**408851 Cysteine proteinase CG12163 isoform X1, Apis mellifera**

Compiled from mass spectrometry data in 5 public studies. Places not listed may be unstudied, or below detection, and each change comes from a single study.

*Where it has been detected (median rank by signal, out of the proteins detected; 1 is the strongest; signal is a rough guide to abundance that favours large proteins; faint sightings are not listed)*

venom | rank 21 of 75 (3 studies, 11 to 30)
sperm | rank 1000 of 3400 (1 study)
whole body | rank 910 of 1700 (1 study)